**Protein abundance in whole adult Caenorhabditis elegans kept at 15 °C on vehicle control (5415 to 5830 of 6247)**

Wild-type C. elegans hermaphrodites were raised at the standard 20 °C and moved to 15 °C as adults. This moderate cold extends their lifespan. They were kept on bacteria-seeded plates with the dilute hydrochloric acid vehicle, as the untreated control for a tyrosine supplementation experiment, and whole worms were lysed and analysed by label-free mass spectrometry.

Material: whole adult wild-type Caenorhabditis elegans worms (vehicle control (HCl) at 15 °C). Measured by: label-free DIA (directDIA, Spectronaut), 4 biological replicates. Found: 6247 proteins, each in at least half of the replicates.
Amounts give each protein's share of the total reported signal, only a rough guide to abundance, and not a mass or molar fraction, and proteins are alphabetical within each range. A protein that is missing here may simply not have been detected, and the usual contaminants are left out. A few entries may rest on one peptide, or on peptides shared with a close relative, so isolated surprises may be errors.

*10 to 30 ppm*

| gene or accession | description |
| --- | --- |
| aars-1 | Alanine--tRNA ligase, mitochondrial |
| AC3.8 | glucuronosyltransferase |
| add-1 | Adducin-related protein 1 |
| apc-10 | Anaphase-promoting complex subunit 10 |
| apc-11 | Anaphase-promoting complex subunit 11 |
| apl-1 | Amyloid-beta-like protein |
| arf-1.1 | ADP-ribosylation factor 1-like 1 |
| ari-2 | Potential E3 ubiquitin-protein ligase ariadne-2 |
| asd-2 | RNA-binding protein asd-2 |
| B0303.14 | Uncharacterized protein B0303.14 |
| B0361.9 | Uncharacterized protein B0361.9 |
| B0393.9b | Insulin\/EGF-Receptor L Domain protein |
| B0496.3i | Protein kinase domain-containing protein |
| bath-40 | BTB and MATH domain-containing protein 40 |
| bath-41 | BTB and MATH domain-containing protein 41 |
| best-13 | Bestrophin homolog 13 |
| C01B10.10 | Carboxylesterase type B domain-containing protein |
| C01G8.9c | ARID domain-containing protein |
| C01H6.7a | Bromo domain-containing protein |
| C02A12.1 |  |
| C02F4.1 | Dedicator of cytokinesis protein 1 |
| C04E12.2 | DUF19 domain-containing protein |
| C04G2.9 |  |
| C05G5.2a | WASH complex subunit FAM21 |
| C06A5.1 | DUF3677 domain-containing protein |
| C06H5.1 | F-box domain-containing protein |
| C07F11.1 | TIR domain-containing protein |
| C07H6.1 | DNA ligase IV |
| C07H6.2 | Protein phosphatase 1 regulatory subunit 11 |
| C10C5.2 | F-box domain-containing protein |
| C10C6.1a | non-specific serine\/threonine protein kinase |
| C10G8.4 | TIL domain-containing protein |
| C11H1.4a | Peroxisomal ATPase PEX1 |
| C16C10.2 | Probable U3 small nucleolar RNA-associated protein 11 |
| C18B12.6 | Endoplasmic reticulum-Golgi intermediate compartment protein 2 |
| C18D11.2 | ACB domain-containing protein |
| C23F12.4 | LisH domain-containing protein |
| C25E10.12 | UPF0046 protein C25E10.12 |
| C25G4.3a | Ribosome-binding factor A |
| C26B9.1a | PH domain-containing protein |
| C27B7.7 | Ig-like and fibronectin type-III domain-containing protein C27B7.7 |
| C27D8.4 | NAD-dependent epimerase\/dehydratase domain-containing protein |
| C27H6.4a | TPR_REGION domain-containing protein |
| C28G1.6 | RING-type domain-containing protein |
| C29F9.2 |  |
| C30H6.9 | Altered inheritance of mitochondria protein 36, mitochondrial |
| C32A3.3a | RILP-like protein 1 |
| C33G8.3 |  |
| C33H5.11a | IntraMembrane Protease (IMPAS) family |
| C33H5.17 | Zinc finger CCCH-type with G patch domain-containing protein |
| C34B7.2 | SAC domain-containing protein |
| C34C12.6 | CRAL-TRIO domain-containing protein C34C12.6 |
| C34D10.1 | MSP domain-containing protein |
| C34D10.2b | C3H1-type domain-containing protein |
| C34H4.1a | Amine oxidase |
| C34H4.2 | CUB_2 domain-containing protein |
| C35D10.5 | Ubiquinol-cytochrome c chaperone domain-containing protein |
| C35E7.5a | Ig-like domain-containing protein |
| C36A4.3 | Cytochrome P450 |
| C38D4.1a | ENhancer of Uncoordination |
| C39B5.6 | Glutamyl-tRNA(Gln) amidotransferase subunit B, mitochondrial |
| C39E9.11 | Proline-rich protein PRCC |
| C40D2.2 | MATH domain-containing protein |
| C42D4.2 | Carboxylesterase type B domain-containing protein |
| C43E11.10 | Cell division control protein |
| C43H8.2 | Repressor of RNA polymerase III transcription MAF1 |
| C44C11.1a |  |
| C44E12.1 | Peptidase M20 dimerisation domain-containing protein |
| C44E4.1d | UBR-type domain-containing protein |
| C45B11.6 | Epoxide hydrolase |
| C45B2.6 | phospholipase A2 |
| C46A5.6 |  |
| C47A4.2a | Equilibrative nucleoside transporter 1 |
| C47D12.8 | ERCC4 domain-containing protein |
| C50B6.7 | Alpha-amylase |
| C50B8.6 |  |
| C53B4.4a | PDZ Domain containing |
| C56C10.7 | Probable trafficking protein particle complex subunit 13 homolog |
| C56G2.15 | N-acetyltransferase domain-containing protein |
| cdc-14 | Tyrosine-protein phosphatase cdc-14 |
| cdo-1 | Cysteine dioxygenase 1 |
| cfap-36 | Cilia- and flagella-associated protein 36 |
| chs-1 | Chitin synthase chs-1 |
| clk-2 | Telomere length regulation protein clk-2 |
| cnnm-2 | Metal transporter cnnm-2 |
| cnt-2 | Arf-GAP with ANK repeat and PH domain-containing protein cnt-2 |
| cpb-3 | Cytoplasmic polyadenylation element-binding protein 3 |
| cpr-3 | Cathepsin B-like cysteine proteinase 3 |
| crh-1 | CREB homolog crh-1 |
| cubn-1 | Cubilin homolog |
| cul-4 | Cullin-4 |
| cup-4 | Acetylcholine receptor-like protein cup-4 |
| D1043.1 | Integrator complex subunit 7 |
| D1069.2a | Transgelin |
| D1086.7 | CW domain-containing protein |
| DC2.8 | Trafficking protein particle complex subunit |
| ddl-2 | WASH complex subunit homolog 1 |
| dhs-27 | Uncharacterized oxidoreductase dhs-27 |
| dve-1 | Homeobox protein dve-1 |
| E02H4.7 | CUB_2 domain-containing protein |
| E04F6.15 | DeHydrogenases, Short chain |
| eat-17 | Rab GTPase-activating protein eat-17 |
| efl-2 | Transcription factor efl-2 |
| epg-2 | Ectopic P granules protein 2 |
| evl-20 | ADP-ribosylation factor-like protein 2 |
| F02C12.1 | ZZ-type domain-containing protein |
| F07A11.4a | Ubiquitin carboxyl-terminal hydrolase |
| F07H5.2 | Sarcoglycan complex subunit protein |
| F08G5.5a | UDP-glucuronosyltransferase |
| F08H9.6 | C-type LECtin |
| F09B9.4 |  |
| F09C8.2 | C3H1-type domain-containing protein |
| F10D2.2a | glucuronosyltransferase |
| F10E9.11 | rRNA-processing protein FYV7 |
| F10E9.3 | Uncharacterized protein F10E9.3 |
| F10G7.10 | E3 ubiquitin-protein ligase |
| F11D5.1a | PH domain-containing protein |
| F12F6.5a | Rho-GAP domain-containing protein |
| F14B8.1a | Sodium\/hydrogen exchanger |
| F14F3.2 | Arf-GAP domain-containing protein |
| F14F9.4 | IBR domain-containing protein |
| F15A4.11 |  |
| F15D3.1h | Dystrophin |
| F15D4.1 |  |
| F18A11.3 | UPF0729 protein F18A11.3 |
| F20G2.1 | DeHydrogenases, Short chain |
| F21F3.6 | DUF4149 domain-containing protein |
| F22D3.6 | Mucosa-associated lymphoid tissue lymphoma translocation protein 1 |
| F22G12.5a | PH domain-containing protein |
| F25B5.5 | CDK5RAP1-like protein |
| F25H5.3c | Pyruvate kinase |
| F26E4.4 | DNA-directed RNA polymerase III subunit RPC4 |
| F26F12.3a | IBR domain-containing protein |
| F26F4.13 | Mediator of RNA polymerase II transcription subunit 21 |
| F27C8.1 | Large neutral amino acids transporter small subunit 1 |
| F27D4.2a | STI1 domain-containing protein |
| F29G6.3f | ZM domain-containing protein |
| F31D5.2 | UNC93-like protein MFSD11 |
| F32E10.1 | NUC153 domain-containing protein |
| F33D4.4 | Putative sphingolipid delta(4)-desaturase |
| F33H1.4 | C2H2-type domain-containing protein |
| F34D10.4 | C2H2-type domain-containing protein |
| F35E12.8a | CUB-like domain-containing protein |
| F37B12.3 | ditrans,polycis-polyprenyl diphosphate synthase [(2E,6E)-farnesyldiphosphate specific] |
| F38B7.5 | Ubiquitin carboxyl-terminal hydrolase |
| F39H11.1 | Craniofacial development protein 1 |
| F40F12.5a | USP domain-containing protein |
| F40F9.7a | Transcription factor CBF\/NF-Y\/archaeal histone domain-containing protein |
| F43B10.2a | RNA polymerase II-associated factor 1 homolog |
| F43G9.3 | Mitochondrial coenzyme A transporter SLC25A42 |
| F45E12.2a | B-related factor 1 |
| F45E4.10b | ANK_REP_REGION domain-containing protein |
| F46B6.4 | Hflx-type G domain-containing protein |
| F46B6.5a | LisH domain-containing protein |
| F46F11.6 | F-box domain-containing protein |
| F48E8.2 | E2F-associated phosphoprotein |
| F48E8.7a | F-box domain-containing protein |
| F52D2.7 |  |
| F53C11.4a | SH2 domain-containing protein |
| F53F1.6a | Protein containing ALS2cr12 (ALS2CR12) signature |
| F53H1.3a | UDENN domain-containing protein |
| F54D10.7 | Ubiquitin-like domain-containing protein |
| F54E4.1d | RAVE complex protein Rav1 C-terminal domain-containing protein |
| F55A4.8a | Major facilitator superfamily (MFS) profile domain-containing protein |
| F55C12.1a | FIP-RBD domain-containing protein |
| F55C5.4 |  |
| F56G4.6 | Rod_C domain-containing protein |
| F58B3.3 |  |
| F58G11.1b | Mitochondrial proton\/calcium exchanger protein |
| F59A6.12 | C6 domain-containing protein |
| fat-5 | Delta(9)-fatty-acid desaturase fat-5 |
| fbl-1 | Fibulin-1 |
| fbxl-1 | F-box/LRR-repeat protein fbxl-1 |
| flp-13 | FMRFamide-like neuropeptides 13 |
| flp-9 | FMRFamide-like neuropeptides 9 |
| gcy-28 | Receptor-type guanylate cyclase gcy-28 |
| gex-3 | Membrane-associated protein gex-3 |
| gld-4 | Poly(A) RNA polymerase gld-4 |
| gldi-11 | SURF6 homolog gldi-11 |
| gly-9 | Probable N-acetylgalactosaminyltransferase 9 |
| gop-1 | Protein CLEC16A homolog |
| gos-28 | Golgi SNAP receptor complex member 1 |
| gpa-7 | Guanine nucleotide-binding protein alpha-7 subunit |
| gpcp-1 | Putative glycerophosphocholine phosphodiesterase GPCPD1 homolog 1 |
| grk-2 | G protein-coupled receptor kinase 2 |
| H06H21.11 |  |
| H23N18.1 | glucuronosyltransferase |
| H26D21.1 | Checkpoint protein |
| H28G03.1a | RRM domain-containing protein |
| hcp-6 | Condensin-2 complex subunit hcp-6 |
| hsf-1 | Heat shock transcription factor hsf-1 |
| ire-1 | Serine/threonine-protein kinase/endoribonuclease ire-1 |
| irg-1 | Protein irg-1 |
| jmjd-1.2 | Lysine-specific demethylase 7 homolog |
| K04F10.6a | PAP-associated domain-containing protein |
| K06A9.1a | VWFA domain-containing protein |
| K06H7.9 | isopentenyl-diphosphate Delta-isomerase |
| K07E8.3 | OB domain-containing protein |
| K07E8.7 | Uncharacterized protein K07E8.7 |
| K09E9.3a | Transcription initiation factor TFIID subunit 5 |
| K10C2.8 | DUF19 domain-containing protein |
| K10F12.4a | Glutathione S-transferase |
| K12H6.6a | TLC domain-containing protein |
| kbp-3 | Kinetochore-binding protein 3 |
| kin-20 | Casein kinase I isoform delta |
| kin-29 | Serine/threonine-protein kinase kin-29 |
| klf-1 | Kruppel-like factor 1 |
| lam-3 | Laminin subunit alpha lam-3 |
| lgg-3 | Ubiquitin-like protein atg-12 |
| lin-13 | Zinc finger protein lin-13 |
| lin-15B | Protein lin-15B |
| M01F1.9 | Arrestin_N domain-containing protein |
| M110.5d | PID domain-containing protein |
| M142.5a | AD domain-containing protein |
| M70.4a | ILEI\/PANDER domain-containing protein |
| mau-2 | Maternal uncoordinated protein 2 |
| mbk-1 | Dual specificity tyrosine-phosphorylation-regulated kinase mbk-1 |
| mcp-1 | GDP-D-glucose phosphorylase 1 |
| mcu-1 | Calcium uniporter protein, mitochondrial |
| mdt-22 | Mediator of RNA polymerase II transcription subunit 22 |
| meg-1 | Protein meg-1 |
| mina-1 | Messenger RNA-binding inhibitor of apoptosis 1 |
| mop-25.3 | MO25-like protein 3 |
| nfx-1 | Transcriptional repressor NF-X1 homolog |
| nhr-8 | Nuclear hormone receptor family member nhr-8 |
| nmat-2 | Nicotinamide/nicotinic acid mononucleotide adenylyltransferase 2 |
| nud-2 | Protein nud-2 |
| nxf-2 | Nuclear RNA export factor 2 |
| ogt-1 | UDP-N-acetylglucosamine--peptide N-acetylglucosaminyltransferase |
| pac-1 | GTPase-activating protein pac-1 |
| pad-2 | GDP-fucose protein O-fucosyltransferase 2 |
| pak-1 | Serine/threonine-protein kinase pak-1 |
| parg-1 | Poly(ADP-ribose) glycohydrolase 1 |
| pcs-1 | Glutathione gamma-glutamylcysteinyltransferase |
| pde-2 | Probable 3',5'-cyclic phosphodiesterase pde-2 |
| pdk-1 | 3-phosphoinositide-dependent protein kinase 1 |
| pghm-1 | Probable peptidylglycine alpha-hydroxylating monooxygenase 1 |
| ptrn-1 | Patronin (microtubule-binding protein) homolog |
| R01B10.3 | Solute carrier family 3 member 2 N-terminal domain-containing protein |
| R01H10.4 |  |
| R02D3.8 | Exonuclease domain-containing protein |
| R02F11.3a | Cation efflux protein cytoplasmic domain-containing protein |
| R05D3.12 | Putative DNA topoisomerase 2, mitochondrial |
| R07B7.6a | Nucleotid_trans domain-containing protein |
| R08F11.3 | CYtochrome P450 family |
| R10E11.5 | Uncharacterized protein R10E11.5 |
| R11A5.1b | AP-3 complex subunit beta |
| R11F4.1 | Probable glycerol kinase |
| R13A5.1a | Polycystin cation channel PKD1\/PKD2 domain-containing protein |
| rer-1 | Protein RER1 homolog |
| rig-4 | Protein sidekick homolog |
| rle-1 | Regulation of longevity by E3 ubiquitin-protein ligase |
| rpap-2 | Putative RNA polymerase II subunit B1 CTD phosphatase rpap-2 |
| saeg-2 | Suppressor of activated egl-4 protein 2 |
| samp-1 | Transmembrane protein 201 homolog |
| sas-5 | Spindle assembly abnormal protein 5 |
| scc-2 | Nipped-B-like protein scc-2 |
| sea-2 | Signal element on autosome protein 2 |
| sec-15 | Exocyst complex component 6 |
| sec-3 | Exocyst complex component 1 |
| sepa-1 | Protein sepa-1 |
| set-14 | SET domain-containing protein 14 |
| sgo-1 | Shugoshin |
| sir-2.1 | NAD-dependent protein deacetylase sir-2.1 |
| smc-6 | Structural maintenance of chromosomes protein 6 homolog smc-6 |
| smu-2 | Smu-2 suppressor of mec-8 and unc-52 protein |
| spe-39 | Spermatogenesis-defective protein 39 |
| sqv-5 | Chondroitin sulfate synthase sqv-5 |
| sqv-8 | Galactosylgalactosylxylosylprotein 3-beta-glucuronosyltransferase sqv-8 |
| T01C3.4 | Lipase |
| T01E8.8 | BPTI\/Kunitz inhibitor domain-containing protein |
| T01G9.2 | PHAF1 protein T01G9.2 |
| T01H3.2 | Peroxin\/Ferlin domain-containing protein |
| T01H3.3 | MFS domain-containing protein |
| T02C5.3a | Ig-like domain-containing protein |
| T02E1.2 | Fungal_trans domain-containing protein |
| T02E9.5 | Secreted protein |
| T03F1.10 | C-type lectin domain-containing protein |
| T05E8.3 | RNA helicase |
| T05F1.10 |  |
| T06D10.2 | CAF1-p150_C2 domain-containing protein |
| T06E6.10 | TIL domain-containing protein |
| T07C12.14 | DUF2040 domain-containing protein |
| T07C4.4 | Saposin B-type domain-containing protein |
| T07F12.1 | Steroid-phosphate phosphatase |
| T08B2.5a | RNA-binding protein 5 |
| T10B5.6 |  |
| T12F5.5a | HTH La-type RNA-binding domain-containing protein |
| T12G3.1a | ZZ-type domain-containing protein |
| T13A10.10a | Amino acid transporter |
| T13B5.8a |  |
| T14B4.1 | tRNA\/rRNA methyltransferase SpoU type domain-containing protein |
| T14F9.2 |  |
| T15B7.3 | Nematode cuticle collagen N-terminal domain-containing protein |
| T19D7.1 | Neurotransmitter-gated ion-channel ligand-binding domain-containing protein |
| T20D3.3a |  |
| T20F5.7 | RING-type domain-containing protein |
| T22E5.2b | Amino acid transporter |
| T22H2.5a | Phospholipid scramblase |
| T22H2.6a | Granulins domain-containing protein |
| T23B12.8a | Glycoprotein hormone subunit beta domain-containing protein |
| T24B8.4a | WH2 domain-containing protein |
| T24C2.2 |  |
| T25G3.1 | DUF4604 domain-containing protein |
| T26A8.4 | C3H1-type domain-containing protein |
| T28A8.4 | SPK domain-containing protein |
| T28H11.7 | BAR domain-containing protein |
| taf-1 | Transcription initiation factor TFIID subunit 1 |
| taf-4 | Transcription initiation factor TFIID subunit 4 |
| tag-124 | Probable tRNA pseudouridine synthase tag-124 |
| tag-325 | WW domain-containing protein tag-325 |
| tif-1A | RNA polymerase I-specific transcription initiation factor tif-1A |
| tim-1 | Protein timeless homolog |
| tlf-1 | TATA box-binding protein-like 1 |
| tmem-131 | Transmembrane protein 131 homolog |
| toe-2 | Target of ERK kinase mpk-1 |
| tsct-1 | Protein tsct-1 |
| unc-1 | Protein unc-1 |
| unc-26 | Synaptojanin |
| unc-51 | Serine/threonine-protein kinase unc-51 |
| unc-71 | Disintegrin and metalloproteinase domain-containing protein unc-71 |
| unc-84 | Nuclear migration and anchoring protein unc-84 |
| vav-1 | Protein vav-1 |
| vps-41 | Vacuolar protein sorting-associated protein 41 homolog |
| vps-53 | Vacuolar protein sorting-associated protein 53 homolog |
| W02D3.10 | FANCI helical domain-containing protein |
| W03C9.2 |  |
| W03D8.8 | BAAT\/acyl-CoA thioester hydrolase protein |
| W04E12.7 | Nucleoside-diphosphate kinase |
| W07A12.8 | DapB_N domain-containing protein |
| W07B3.2b | BZIP domain-containing protein |
| W07B8.1a | Peptidase C1A papain C-terminal domain-containing protein |
| W08E3.2 | Protein CASC3 |
| Y102A5C.18 | E2F\/DP family winged-helix DNA-binding domain-containing protein |
| Y105E8A.10a | Non-lysosomal glucosylceramidase |
| Y105E8A.20b | Methionine--tRNA ligase, mitochondrial |
| Y106G6D.7 | RRM domain-containing protein |
| Y110A2AR.1 | Receptor expression-enhancing protein |
| Y111B2A.16 | TAFII55 protein conserved region domain-containing protein |
| Y14H12B.2 | SPK domain-containing protein |
| Y17G7B.1 | ACB domain-containing protein |
| Y19D10B.6 | Peptidase_M13 domain-containing protein |
| Y25C1A.7a | Protein YIPF |
| Y32H12A.5 | Adiponectin receptor protein |
| Y32H12A.7a | ABC1 atypical kinase-like domain-containing protein |
| Y32H12A.8a | GATOR complex protein WDR24 |
| Y34D9A.7a | PSP proline-rich domain-containing protein |
| Y38E10A.5 | C-type LECtin |
| Y38E10A.6a | Homeobox domain-containing protein |
| Y38F2AL.1 | Clc-like protein |
| Y38F2AR.3a | Complex I assembly factor TIMMDC1, mitochondrial |
| Y39A1A.13a |  |
| Y39A1A.7 |  |
| Y39E4B.5 | Major facilitator superfamily (MFS) profile domain-containing protein |
| Y39E4B.7a | Palmitoyltransferase |
| Y40B10A.6 | O-methyltransferase |
| Y41E3.11a | B30.2\/SPRY domain-containing protein |
| Y41E3.9a |  |
| Y43B11AR.3 | TruB_N domain-containing protein |
| Y43F4B.10 | Nucleus |
| Y45F10A.6a | Rab-GAP TBC domain-containing protein |
| Y45F10A.7a | DEP domain-containing protein |
| Y46G5A.5 | CDP-diacylglycerol--inositol 3-phosphatidyltransferase |
| Y47D3A.4 | Ku domain-containing protein |
| Y47G6A.23a | Bridge-like lipid transfer protein family member 1 C-terminal domain-containing protein |
| Y47G6A.5a | Tyrosine-protein kinase |
| Y47G6A.6 | histone acetyltransferase |
| Y4C6B.1 | WH2 domain-containing protein |
| Y4C6B.7a | Activin_recp domain-containing protein |
| Y50C1A.1a | OTU domain-containing protein |
| Y50D4C.5a | Drf_GBD domain-containing protein |
| Y51F10.11 | Defect at low temperature protein 1 |
| Y51H1A.2a | RUN domain-containing protein |
| Y52E8A.3 | Thioredoxin domain-containing protein |
| Y53F4B.14a | Protein PET100 homolog, mitochondrial |
| Y53F4B.23 | Neuropeptide-Like Protein |
| Y53G8AR.8a | Mitochondrial ATP synthase regulatory component factor B |
| Y53G8B.2 | Acyltransferase |
| Y54E5A.7a | B30.2\/SPRY domain-containing protein |
| Y54F10BM.13 | Dual specificity protein phosphatase 19 |
| Y54G2A.39b | C-type lectin domain-containing protein |
| Y54G2A.46 | Up-regulated in Daf-2 domain-containing protein |
| Y56A3A.6 | WH2 domain-containing protein |
| Y57G11C.9a | RRM domain-containing protein |
| Y59A8A.2 | PHD-type domain-containing protein |
| Y61A9LA.11a |  |
| Y61A9LA.1a | Major facilitator superfamily (MFS) profile domain-containing protein |
| Y65B4BL.5b | Long-chain-fatty-acid--CoA ligase |
| Y65B4BM.3 | Domain of unknown function DB domain-containing protein |
| Y67D2.7 |  |
| Y71A12B.9 | Ubiquitin carboxyl-terminal hydrolase |
| Y71F9AL.5 | maleylacetoacetate isomerase |
| Y72A10A.1a | F-box\/FBD\/LRR-repeat protein |
| Y73B6BL.44 | DUF148 domain-containing protein |
| Y73F4A.3 | DOMON domain-containing protein |
| Y75B7AL.4a | Rho-GAP domain-containing protein |
| Y76B12C.2 |  |
| Y79H2A.3a | C2H2-type domain-containing protein |
| Y87G2A.1 |  |
| Y8G1A.2 | Innexin |
| Y92H12BL.5 | diphosphoinositol-polyphosphate diphosphatase |
| yap-1 | Yes-associated protein homolog 1 |
| ZC239.15 | BTB domain-containing protein |
| ZC250.2 | Beta-1,3-glucosyltransferase |
| ZC373.5 | Probable methylthioribulose-1-phosphate dehydratase |
| ZC455.10 | peptidylprolyl isomerase |
| ZC8.3 | MYND-type domain-containing protein |
| ZK1058.3 | Probable galactose-1-phosphate uridylyltransferase |
| ZK1067.3 |  |
| ZK1128.4 | General transcription factor IIH subunit 3 |
| ZK1236.1 | Translation factor GUF1 homolog, mitochondrial |
| ZK1248.10 | PH domain-containing protein |
| ZK1307.6a | Anaphase-promoting complex subunit 4-like WD40 domain-containing protein |
| ZK1321.4c | PDZ domain-containing protein |
| ZK524.4 | Protein kinase domain-containing protein |
| ZK973.1 | S1 motif domain-containing protein |